# SAM50 – Sorting assembly machinery 50 kDa subunit in Saccharomyces cerevisiae [P53969]

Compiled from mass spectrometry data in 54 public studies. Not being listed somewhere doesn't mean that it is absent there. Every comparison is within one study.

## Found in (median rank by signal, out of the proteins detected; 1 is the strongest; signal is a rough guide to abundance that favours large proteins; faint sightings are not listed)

meiotic cells: no. 780 of 2600 (1 study)
cultured cells: no. 1800 of 3700 (41 studies, middle half 1400 to 2100)

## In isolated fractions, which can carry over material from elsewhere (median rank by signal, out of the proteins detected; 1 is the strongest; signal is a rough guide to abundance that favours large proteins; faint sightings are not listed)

cultured cells, mitochondria: no. 440 of 2700 (6 studies, 220 to 670)
cultured cells, vacuolar membrane: no. 500 of 2600 (1 study)
cultured cells, 3,000 g pellet: no. 940 of 3900 (1 study)
cultured cells, nucleus: no. 880 of 3400 (1 study)
cultured cells, 1,000 g pellet: no. 1100 of 3900 (1 study)

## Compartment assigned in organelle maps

mitochondrion: yeast cells

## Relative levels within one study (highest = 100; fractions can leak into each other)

fractions of cultured cells: carbonate-washed membranes 100, ER membranes, Rtn1 immunoisolation 75, crude membranes 43, whole 35
fractions of cultured cells: 3,000 g pellet 100, 1,000 g pellet 77, 6,000 g pellet 21

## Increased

tunicamycin (4 h) vs untreated [wild-type Saccharomyces cerevisiae cells grown in SCD medium]: 1.7-fold (n=4)
tunicamycin (4 h) vs untreated, in rpn4 deletion cells [wild-type Saccharomyces cerevisiae cells grown in SCD medium]: 1.5-fold (n=4)
nitrogen limitation (C/N 50) vs carbon limitation [Saccharomyces cerevisiae chemostat cultures at dilution rate 0.2 per hour]: 1.6-fold (n=2)
2 ug/ml tunicamycin (3 h) vs untreated [whole-cell homogenate of Saccharomyces cerevisiae (strain SSY122) cells grown in SCD medium]: 1.7-fold (n=3)
ethanol vs glucose as carbon source, wild type [Saccharomyces cerevisiae cells]: 1.5-fold (n=4)

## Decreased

desiccated and rehydrated soluble fraction vs total lysate [clarified lysate of Saccharomyces cerevisiae BY4742 cells from log-phase culture]: 9.8-fold (n=3)

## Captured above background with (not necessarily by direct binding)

FLAG-Tom40(beta2-19) pull-down vs wild type with no FLAG-tagged bait [anti-FLAG pull-downs from Saccharomyces cerevisiae YPH499 cells]: 83-fold (n=3)
intermembrane space APEX vs no APEX, wild type [streptavidin pull-downs of biotinylated proteins from isolated mitochondria of Saccharomyces cerevisiae]: quantified only in WT IMS-APEX (n=4)

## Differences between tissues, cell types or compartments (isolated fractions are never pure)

Elo3-isolated ER membranes vs whole cell lysate [Saccharomyces cerevisiae cells expressing Elo3 bait grown in SCD complete medium]: 4.1-fold higher (n=3)
Rtn1-isolated ER membranes vs whole cell lysate [Saccharomyces cerevisiae cells expressing Rtn1 bait grown in SCD complete medium]: 3.6-fold higher (n=3)